Title: Protein content of Trypanosoma cruzi amastigotes, intracellular and axenically cultured (1 to 274 of 1648)

Trypanosoma cruzi, the protozoan that causes Chagas disease, multiplies inside mammalian host cells as the amastigote, a rounded form with a very short flagellum. Amastigotes were isolated from infected human cells, and amastigote-like forms were also grown outside host cells in axenic culture. Both were studied under conditions that allow or block parasite replication, and all of these samples are pooled here.

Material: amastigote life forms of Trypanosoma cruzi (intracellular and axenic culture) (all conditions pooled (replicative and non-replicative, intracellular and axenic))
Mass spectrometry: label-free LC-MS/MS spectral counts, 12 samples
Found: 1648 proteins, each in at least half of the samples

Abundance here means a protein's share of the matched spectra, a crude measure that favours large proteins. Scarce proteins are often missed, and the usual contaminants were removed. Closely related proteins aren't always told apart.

Tc00.1047053506563.40 (Tubulin beta chain): 1.7%; Tc00.1047053507641.290 (Chaperonin HSP60, mitochondrial): 1.3%; Tc00.1047053411235.9 (Tubulin alpha chain): 1.2%; Tc00.1047053509105.140 (Heat shock protein 85, putative): 1.2%; Tc00.1047053506585.40 (Glucose-regulated protein 78, putative): 0.94%; Tc00.1047053511211.170 (Heat shock protein 70 (HSP70), putative): 0.85%; Tc00.1047053507029.30 (Heat shock 70 kDa protein, mitochondrial, putative): 0.69%; Q4D3T1 (Elongation factor 2, putative): 0.63%; Tc00.1047053511369.10 (Elongation factor 1-alpha): 0.59%; Tc00.1047053510101.140 (Pyruvate, phosphate dikinase): 0.55%; Tc00.1047053508265.100 (C2 domain-containing protein): 0.55%; Tc00.1047053504105.140 (Phosphopyruvate hydratase): 0.51%; Tc00.1047053508675.29 (Calpain-like cysteine peptidase, putative): 0.47%; Tc00.1047053511277.290 (Aconitate hydratase): 0.46%; Tc00.1047053508555.60 (Cytoskeleton-associated protein CAP5.5, putative): 0.45%; Tc00.1047053504423.30 (Flagellar attachment zone protein 1 conserved domain-containing protein): 0.42%; Tc00.1047053508209.140 (Protein disulfide isomerase, putative): 0.42%; Tc00.1047053506167.50 (Clathrin heavy chain): 0.41%; Tc00.1047053508719.70 (Flagellum targeting protein kharon1): 0.41%; Tc00.1047053507831.60 (Heat shock protein, putative): 0.41%; Tc00.1047053506943.50 (Glyceraldehyde-3-phosphate dehydrogenase): 0.39%; Tc00.1047053509733.170 (Transitional endoplasmic reticulum ATPase, putative): 0.39%.
Tc00.1047053509233.180 (ATP synthase subunit beta): 0.37%; Tc00.1047053506989.190 (Lipophosphoglycan biosynthetic protein, putative): 0.35%; Tc00.1047053508707.310 (AMPK1_CBM domain-containing protein): 0.34%; Tc00.1047053507241.30 (Arginine kinase, putative): 0.34%; Tc00.1047053504153.310 (Heat shock protein, putative): 0.33%; Tc00.1047053511419.40 (Phosphoglycerate kinase): 0.33%; Tc00.1047053506321.290 (Stress-induced protein sti1, putative): 0.33%; Tc00.1047053507547.90 (Phosphoenolpyruvate carboxykinase (ATP)): 0.32%; Tc00.1047053509011.40 (Calreticulin): 0.31%; Tc00.1047053506481.20 (Uncharacterized protein): 0.31%; Tc00.1047053510215.10 (NADH-dependent fumarate reductase, putative): 0.29%; Tc00.1047053510755.89 (Kinetoplastid membrane protein KMP-11, putative): 0.29%, detected in 11 of 12; Tc00.1047053508737.100 (ATP-dependent Clp protease subunit, heat shock protein 78, putative): 0.29%; Tc00.1047053487507.10 (Tryparedoxin peroxidase, putative): 0.28%; Tc00.1047053509617.20 (Paraflagellar rod protein 3, putative): 0.28%; Tc00.1047053510571.30 (Actin, putative): 0.27%; Q4CSZ2 (Calmodulin): 0.27%; Tc00.1047053507611.370 (Protein disulfide-isomerase): 0.26%; Tc00.1047053506247.330 (Phosphoglycerate mutase (2,3-diphosphoglycerate-independent)): 0.26%; Tc00.1047053508323.100 (I/6 autoantigen, putative): 0.26%; Tc00.1047053505363.10 (Trans-sialidase, putative): 0.26%, detected in 10 of 12; Tc00.1047053511627.110 (Heat shock protein DnaJ, putative): 0.26%.
Tc00.1047053506529.360 (Cytochrome C oxidase subunit IV, putative): 0.25%; Tc00.1047053508357.90 (CCT-beta): 0.25%; Tc00.1047053506411.10 (Thimet oligopeptidase, putative): 0.25%; Tc00.1047053506859.170 (Uncharacterized protein): 0.24%; Tc00.1047053511181.50 (Mitochondrial processing peptidase, beta subunit, putative): 0.24%; Tc00.1047053511181.80 (Threonyl-tRNA synthetase): 0.24%; Tc00.1047053508647.280 (Malic enzyme): 0.24%; Tc00.1047053509589.40 (Uncharacterized protein): 0.24%; Tc00.1047053511737.10 (Uncharacterized protein): 0.24%; Tc00.1047053508461.140 (Polyadenylate-binding protein): 0.24%; Tc00.1047053506925.150 (Protein phosphatase, putative): 0.24%; Tc00.1047053507883.109 (Malate dehydrogenase): 0.24%; Tc00.1047053507681.20 (Succinate--CoA ligase): 0.23%; Tc00.1047053508693.50 (Amidinotransferase): 0.23%; Tc00.1047053509837.10 (Uncharacterized protein): 0.23%; Tc00.1047053504153.280 (Uncharacterized protein): 0.23%; Tc00.1047053506925.300 (Peptidyl-prolyl cis-trans isomerase): 0.22%; Tc00.1047053511215.119 (69 kDa paraflagellar rod protein, putative): 0.22%; Tc00.1047053508951.20 (Phosphotransferase): 0.22%; Tc00.1047053506925.319 (Isocitrate dehydrogenase): 0.22%; Tc00.1047053510717.30 (Oxoglutarate dehydrogenase (succinyl-transferring)): 0.22%; Tc00.1047053506211.150 (Polyprenyl synthase, putative): 0.22%.
Tc00.1047053508153.20 (Dynamin, putative): 0.22%; Tc00.1047053504163.50 (Fructose-bisphosphate aldolase): 0.21%; Tc00.1047053511353.10 (Peptidylprolyl isomerase): 0.21%; Tc00.1047053504427.260 (Kinesin-like protein): 0.21%; Tc00.1047053503955.20 (DNA polymerase): 0.2%; Tc00.1047053510507.20 (3-ketoacyl-CoA thiolase, putative): 0.2%; Tc00.1047053506777.80 (Seryl-tRNA synthetase): 0.2%; Tc00.1047053509247.30 (CCR4-NOT transcription complex subunit 1): 0.2%; Q4D455 (Adenosylhomocysteinase): 0.2%; Tc00.1047053509583.10 (Chaperonin TCP20, putative): 0.2%; Tc00.1047053506247.50 (CCT-theta): 0.2%; Tc00.1047053509543.50 (DNAK protein, putative): 0.2%; Tc00.1047053511127.20 (EF-hand domain-containing protein): 0.19%; Tc00.1047053511211.160 (Heat shock protein 70 (HSP70), putative): 0.19%; Tc00.1047053508461.410 (T-complex protein 1 subunit eta): 0.19%; Tc00.1047053511531.40 (CCT-alpha): 0.19%; Tc00.1047053509631.140 (Flagellar attachment zone protein 1): 0.19%; Tc00.1047053506959.30 (ATP-dependent RNA helicase eIF4A): 0.19%; Tc00.1047053509801.30 (Citrate synthase): 0.19%; Tc00.1047053504121.30 (60S ribosomal protein L4, putative): 0.19%; Tc00.1047053506113.60 (Retrotransposon hot spot (RHS) protein, putative): 0.18%; Tc00.1047053508461.550 (Uncharacterized protein): 0.18%.
Tc00.1047053504177.20 (Fatty acyl CoA synthetase 2, putative): 0.18%; Tc00.1047053510877.30 (Alba domain-containing protein): 0.18%; Tc00.1047053507993.390 (Pyruvate kinase): 0.18%; Tc00.1047053510247.10 (R27-2 protein, putative): 0.18%, detected in 9 of 12; Tc00.1047053509777.70 (Calcium-transporting ATPase): 0.18%; Tc00.1047053510099.120 (D-isomer specific 2-hydroxyacid dehydrogenase-protein, putative): 0.18%; Tc00.1047053508665.14 (ATP-dependent Clp protease subunit, heat shock protein 100 (HSP100), putative): 0.18%; Tc00.1047053508739.60 (Histone H4): 0.18%; Tc00.1047053511575.60 (Isocitrate dehydrogenase): 0.18%; Tc00.1047053507089.170 (AB hydrolase-1 domain-containing protein): 0.17%; Tc00.1047053511585.190 (Probable eukaryotic initiation factor 4A): 0.17%; Tc00.1047053507093.300 (Kinesin): 0.17%; Tc00.1047053509497.20 (Uncharacterized protein): 0.17%; Tc00.1047053511025.110 (Dihydrolipoyl dehydrogenase): 0.17%, detected in 9 of 12; Tc00.1047053511725.250 (CCT-epsilon): 0.17%; Q4CTD7 (Histone H2B): 0.17%; Tc00.1047053508479.340 (Succinate--CoA ligase): 0.16%; Tc00.1047053510797.10 (Oxoglutarate dehydrogenase (succinyl-transferring)): 0.16%; Tc00.1047053506925.120 (Eukaryotic translation initiation factor 5A): 0.16%; Tc00.1047053508209.120 (10 kDa heat shock protein, putative): 0.16%; Q4CWE9 (Histone H3, putative): 0.16%; Tc00.1047053508731.60 (Adenylosuccinate synthetase 2): 0.16%, detected in 11 of 12.
Tc00.1047053510163.20 (Elongation factor 1-gamma (EF-1-gamma), putative): 0.16%; Tc00.1047053506213.120 (ATP-dependent RNA helicase eIF4A): 0.16%; Tc00.1047053508827.40 (Acyl-CoA dehydrogenase, putative): 0.16%; Tc00.1047053508111.30 (Glutamate dehydrogenase): 0.16%, detected in 11 of 12; Tc00.1047053503575.50 (Fatty acyl CoA synthetase, putative): 0.15%, detected in 10 of 12; Tc00.1047053504153.160 (Carboxypeptidase, putative): 0.15%; Tc00.1047053509499.14 (Tryparedoxin peroxidase, putative): 0.15%; Tc00.1047053506135.9 (Heat shock 70 kDa protein, putative): 0.15%; Tc00.1047053504003.60 (T-complex protein 1 subunit gamma): 0.15%; Tc00.1047053511621.50 (RNA-binding protein, putative): 0.15%; Tc00.1047053508323.60 (Centrin, putative): 0.15%; Tc00.1047053506211.114 (Kinesin-like protein): 0.15%; Tc00.1047053506405.120 (H(+)-transporting two-sector ATPase): 0.15%; Tc00.1047053509683.117 (40S ribosomal protein S4): 0.15%; Tc00.1047053510773.20 (H(+)-exporting diphosphatase): 0.15%; Tc00.1047053506525.10 (Nuclear segregation protein): 0.15%; Tc00.1047053506737.70 (Ubiquitin-like protein, putative): 0.15%; Tc00.1047053509585.10 (Dynein heavy chain, putative): 0.14%; Tc00.1047053509999.90 (Carnitine/choline acetyltransferase, putative): 0.14%; Tc00.1047053507951.160 (Uncharacterized protein): 0.14%, detected in 11 of 12; Tc00.1047053506211.160 (ADP/ATP translocase): 0.14%; Tc00.1047053506529.430 (Alanine aminotransferase, putative): 0.14%.
Tc00.1047053510945.70 (Aspartate transaminase): 0.14%; Tc00.1047053511071.140 (2-amino-3-ketobutyrate coenzyme A ligase, putative): 0.14%; Tc00.1047053509695.200 (T-complex protein 1 subunit delta): 0.14%; Tc00.1047053511909.40 (Succinate dehydrogenase [ubiquinone] flavoprotein subunit, mitochondrial): 0.14%; Tc00.1047053510317.7 (SAM domain-containing protein): 0.14%; Tc00.1047053510879.50 (Regulatory subunit of protein kinase a-like protein, putative): 0.14%, detected in 9 of 12; Tc00.1047053506735.10 (Mitochondrial processing peptidase alpha subunit, putative): 0.14%; Tc00.1047053508955.20 (BAR domain-containing protein): 0.14%; Tc00.1047053506529.508 (Glucose-6-phosphate isomerase): 0.14%; Tc00.1047053509701.10 (Trifunctional enzyme alpha subunit, mitochondrial-like protein, putative): 0.14%, detected in 11 of 12; Tc00.1047053503625.10 (Asparagine synthetase A, putative): 0.13%; Tc00.1047053507941.150 (Histone H4): 0.13%; Tc00.1047053507671.30 (25 kDa translation elongation factor 1-beta): 0.13%; Tc00.1047053508989.9 (Nucleoside phosphorylase, putative): 0.13%; Tc00.1047053511367.60 (LA RNA binding protein, putative): 0.13%; Tc00.1047053506945.320 (Uncharacterized protein): 0.13%; Tc00.1047053504431.100 (Guanine deaminase): 0.13%; Tc00.1047053506559.550 (C2 domain-containing protein): 0.13%; Tc00.1047053507625.10 (Retrotransposon hot spot (RHS) protein, putative): 0.13%; Tc00.1047053507831.70 (Pyruvate dehydrogenase E1 component subunit alpha): 0.13%; Q4CR48 (Gim5A protein, putative): 0.13%; Tc00.1047053511211.120 (Guanine nucleotide-binding protein subunit beta-like protein): 0.13%.
Tc00.1047053508153.400 (Serine/threonine protein kinase, putative): 0.13%; Tc00.1047053511409.10 (LsmAD domain-containing protein): 0.13%; Tc00.1047053508153.280 (60S ribosomal protein L13): 0.13%; Tc00.1047053508355.330 (ATP-dependent RNA helicase): 0.13%; Tc00.1047053507929.20 (Co-chaperone GrpE, putative): 0.13%; Tc00.1047053508319.40 (RNA helicase, putative): 0.13%; Tc00.1047053506625.120 (Uncharacterized protein): 0.13%; Tc00.1047053511903.40 (HMG_CoA_synt_N domain-containing protein): 0.13%; Tc00.1047053506885.400 (40 kDa cyclophilin, putative): 0.13%; Tc00.1047053503841.70 (Aspartate aminotransferase): 0.13%, detected in 11 of 12; Tc00.1047053509455.80 (GTP-binding nuclear protein): 0.13%; Tc00.1047053508355.250 (60S acidic ribosomal protein P0): 0.13%; Tc00.1047053511389.150 (Thiolase protein-like protein, putative): 0.13%; Tc00.1047053504431.64 (High mobility group protein, putative): 0.12%; Tc00.1047053508277.230 (Nucleolar RNA binding protein, putative): 0.12%; Tc00.1047053503477.20 (Transaldolase): 0.12%; Tc00.1047053508961.70 (Uncharacterized protein): 0.12%; Tc00.1047053503899.119 (Glutathione peroxidase): 0.12%; Tc00.1047053510105.170 (Acetyltransferase component of pyruvate dehydrogenase complex): 0.12%; Tc00.1047053503955.40 (Trans-sialidase, putative): 0.12%, detected in 11 of 12; Tc00.1047053511727.50 (Uncharacterized protein): 0.12%; Tc00.1047053509599.180 (Uncharacterized protein): 0.12%.
Tc00.1047053506155.30 (Kinesin-like protein, putative): 0.12%; Tc00.1047053508799.240 (Aminopeptidase, putative): 0.12%, detected in 9 of 12; Tc00.1047053508241.140 (Cystathionine beta-synthase, putative): 0.12%; Tc00.1047053511441.10 (Calpain cysteine peptidase, putative): 0.12%; Tc00.1047053509997.30 (Tryparedoxin, putative): 0.12%; Tc00.1047053508409.180 (Histone H1): 0.12%, detected in 11 of 12; Tc00.1047053506401.320 (60S ribosomal protein L7a): 0.12%; Tc00.1047053506207.50 (IgE-dependent histamine-releasing factor, putative): 0.12%; Tc00.1047053506835.110 (Uncharacterized protein): 0.12%; Tc00.1047053511051.70 (Aminopeptidase): 0.12%; Tc00.1047053504001.20 (Alba domain-containing protein): 0.12%; Tc00.1047053503719.20 (40S ribosomal protein SA): 0.12%; Tc00.1047053506859.20 (Proteasome regulatory ATPase subunit 5, putative): 0.11%; Tc00.1047053506945.160 (S-adenosylmethionine synthase): 0.11%; Tc00.1047053507933.10 (Plectin): 0.11%; Tc00.1047053511211.220 (Heat shock protein 70, putative): 0.11%; Tc00.1047053506025.50 (Vacuolar proton pump subunit B): 0.11%; Tc00.1047053506679.100 (40S ribosomal protein S18, putative): 0.11%; Tc00.1047053511367.220 (NTF2 domain-containing protein): 0.11%; Tc00.1047053508837.80 (Clu domain-containing protein): 0.11%; Tc00.1047053510663.70 (6-phosphogluconate dehydrogenase, decarboxylating): 0.11%; Q4D1Q2 (Calcium-binding protein, putative): 0.11%.
Tc00.1047053507747.10 (Leishmanolysin-like peptidase): 0.11%, detected in 8 of 12; Tc00.1047053511049.40 (Leucyl-tRNA synthetase): 0.11%; Tc00.1047053508461.380 (Calmodulin, putative): 0.11%; Tc00.1047053511367.340 (Mitochondrial processing peptidase alpha subunit, putative): 0.11%; Tc00.1047053508851.180 (14-3-3 protein, putative): 0.11%; Tc00.1047053503745.30 (Ascorbate-dependent peroxidase, putative): 0.11%; Tc00.1047053510089.110 (Mitochondrial RNA binding complex 1 subunit): 0.11%; Tc00.1047053511529.160 (Enoyl-CoA hydratase/isomerase family protein, putative): 0.11%; Tc00.1047053511693.90 (Electron transfer flavoprotein subunit alpha): 0.11%; Tc00.1047053509965.290 (p22 protein, putative): 0.11%; Tc00.1047053506529.250 (Flagellum attachment zone protein 2): 0.11%; Tc00.1047053510091.80 (Pyruvate dehydrogenase E1 component subunit beta): 0.11%; Tc00.1047053508461.80 (Prostaglandin F2alpha synthase): 0.11%, detected in 9 of 12; Tc00.1047053504109.200 (Retrotransposon hot spot (RHS) protein, putative): 0.11%; Tc00.1047053506833.60 (UV excision repair protein RAD23): 0.11%; Tc00.1047053510311.70 (26S protease regulatory subunit, putative): 0.11%; Tc00.1047053506025.60 (Dihydrolipoyllysine-residue succinyltransferase): 0.11%; Tc00.1047053508741.300 (Proteasome regulatory non-ATPase subunit 6, putative): 0.11%; Tc00.1047053507601.10 (Serine/threonine-protein phosphatase): 0.11%; Tc00.1047053506859.180 (Uncharacterized protein): 0.11%; Tc00.1047053510821.60 (Ribonucleoprotein p18, mitochondrial, putative): 0.11%; Tc00.1047053510755.120 (RNA-binding protein, putative): 0.11%.
Tc00.1047053510241.60 (Nascent polypeptide associated complex subunit, putative): 0.11%; Tc00.1047053506167.40 (Proteasome subunit alpha type): 0.11%; Tc00.1047053510901.150 (Proteasome regulatory non-ATPase subunit 2, putative): 0.11%; Tc00.1047053503833.40 (40S ribosomal protein S2, putative): 0.11%; Tc00.1047053511365.70 (Proteasome regulatory non-ATPase subunit, putative): 0.11%; Tc00.1047053508215.9 (Glucosidase 2 subunit beta): 0.11%; Tc00.1047053510329.130 (UDP-glucose:glycoprotein glucosyltransferase): 0.11%; Tc00.1047053509139.10 (Glycerate kinase): 0.11%; Tc00.1047053506321.280 (Uncharacterized protein): 0.11%; Tc00.1047053510879.110 (Ribosomal protein L3, putative): 0.11%; Tc00.1047053509167.180 (Kinesin, putative): 0.11%; Tc00.1047053509837.40 (Histone H1, putative): 0.1%; Tc00.1047053506503.69 (Malate dehydrogenase): 0.1%; Tc00.1047053503999.50 (Ubiquitin-conjugating enzyme-like, putative): 0.1%; Tc00.1047053511729.60 (MORN repeat-containing protein 1): 0.1%; Tc00.1047053507993.150 (Aha1_N domain-containing protein): 0.1%; Tc00.1047053509067.70 (Glutamate-5-semialdehyde dehydrogenase): 0.1%; Tc00.1047053506559.350 (Asparaginyl-tRNA synthetase, putative): 0.1%; Tc00.1047053509831.33 (Uncharacterized protein): 0.1%, detected in 9 of 12; Tc00.1047053506405.10 (Phosphomannomutase-like protein, putative): 0.1%; Tc00.1047053509805.130 (Prolyl-tRNA synthetase): 0.1%; Tc00.1047053509213.40 (Kinetoplast DNA-associated protein): 0.1%.
Tc00.1047053507603.200 (Proteasome regulatory ATPase subunit 3, putative): 0.1%; Q4DHC9 (14-3-3 protein, putative): 0.1%; Tc00.1047053509761.10 (FACT complex subunit): 0.1%; Tc00.1047053505763.19 (Plasma membrane ATPase): 0.1%; Tc00.1047053504427.250 (Ubiquitin-activating enzyme E1, putative): 0.1%; Tc00.1047053507649.80 (Nucleolar RNA-binding protein, putative): 0.1%; Tc00.1047053508503.20 (Cytochrome c oxidase subunit V, putative): 0.1%; Tc00.1047053503829.80 (Uncharacterized protein): 0.1%; Tc00.1047053509769.60 (Fer2_3 domain-containing protein): 0.1%; RPS27A (Ubiquitin-ribosomal protein eS31 fusion protein) from Homo sapiens: 0.1%; Q4D0Y0 (60S ribosomal subunit protein L31, putative): 0.099%; Tc00.1047053503419.30 (Thiol-dependent reductase 1, putative): 0.099%; Tc00.1047053506683.240 (Trans-sialidase, putative): 0.099%, detected in 9 of 12; Tc00.1047053506635.130 (P25-alpha): 0.098%; Tc00.1047053504433.10 (ADP-ribosylation factor 3, putative): 0.098%; Tc00.1047053508153.1050 (ATP-dependent DEAD/H RNA helicase): 0.097%; Tc00.1047053503899.110 (Glutathione peroxidase): 0.097%; Tc00.1047053509129.10 (Mitochondrial outer membrane protein porin): 0.097%, detected in 10 of 12; Q4D9F7 (Chromatin target of PRMT1 protein C-terminal domain-containing protein): 0.097%; Tc00.1047053508899.54 (Uncharacterized protein): 0.097%; Tc00.1047053507107.40 (3,2-trans-enoyl-CoA isomerase, mitochondrial, putative): 0.097%; Tc00.1047053506425.40 (TOG domain-containing protein): 0.097%.
Tc00.1047053509577.9 (Uncharacterized protein): 0.096%; Tc00.1047053510855.10 (Peptide-methionine (S)-S-oxide reductase): 0.096%; GMPR (GMP reductase): 0.096%, detected in 11 of 12; Tc00.1047053507211.40 (Inosine-5'-monophosphate dehydrogenase): 0.096%, detected in 11 of 12; Q4CS95 (EF-hand domain-containing protein): 0.096%; Tc00.1047053508895.60 (RNA-binding protein, putative): 0.095%, detected in 11 of 12; pfk (ATP-dependent 6-phosphofructokinase): 0.095%; Tc00.1047053506407.80 (IFT81_CH domain-containing protein): 0.095%; Tc00.1047053508689.20 (RRM domain-containing protein): 0.095%; Tc00.1047053511807.280 (Uncharacterized protein): 0.095%.

The most abundant proteins are tubulins, cytosolic, ER and mitochondrial heat-shock chaperones, and translation elongation factors. Energy metabolism typical of trypanosomatids is well represented, including pyruvate phosphate dikinase, phosphoenolpyruvate carboxykinase, NADH-dependent fumarate reductase and arginine kinase. Human host proteins were not detected, which may reflect the sequence database searched as much as how clean the preparations were.